**PF3D7_0722200, Rhoptry-associated leucine zipper-like protein 1 in Plasmodium falciparum**

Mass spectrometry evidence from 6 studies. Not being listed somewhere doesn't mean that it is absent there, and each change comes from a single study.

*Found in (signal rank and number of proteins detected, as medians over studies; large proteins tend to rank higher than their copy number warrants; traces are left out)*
cultured cells [rank 440 of 3800 (2 studies, 430 to 450)]
gametocytes [rank 500 of 4300 (1 study)]
cultured cells (Plasmodium falciparum with Homo sapiens) [rank 710 of 2500 (1 study)]
asexual blood stage (Plasmodium falciparum with Homo sapiens) [rank 2200 of 5900 (1 study)]

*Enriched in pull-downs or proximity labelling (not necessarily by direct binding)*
PhIL1-BirA-GFP with biotin vs wild-type 3D7 with biotin, in streptavidin pull-downs from Plasmodium falciparum PfPhIL1-BirA-GFP blood-stage parasites vs streptavidin pull-downs from Plasmodium falciparum 3D7 blood-stage parasites: 3.5× (n=2)
PhIL1-BirA-GFP with biotin vs wild-type 3D7 with biotin, in streptavidin pull-downs from Plasmodium falciparum PfPhIL1-BirA-GFP blood-stage parasites, biotinylated peptide eluate vs streptavidin pull-downs from Plasmodium falciparum 3D7 blood-stage parasites, biotinylated peptide eluate: 5.1× (n=2)
probe 1591 pull-down vs DMSO control, in probe pull-downs from saponin-freed Plasmodium falciparum 3D7 blood-stage parasites: quantified only in probe 1591 (n=3)